Title: Neurospora crassa gcs-1 (Glutamate--cysteine ligase)

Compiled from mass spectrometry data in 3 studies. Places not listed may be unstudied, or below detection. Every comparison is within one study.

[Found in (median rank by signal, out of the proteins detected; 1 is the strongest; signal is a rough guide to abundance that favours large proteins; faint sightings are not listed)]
cultured cells [rank 1200 of 3200 (2 studies, 850 to 1600)]
conidia [rank 1400 of 3600 (1 study)]
mycelium [rank 2000 of 3600 (1 study)]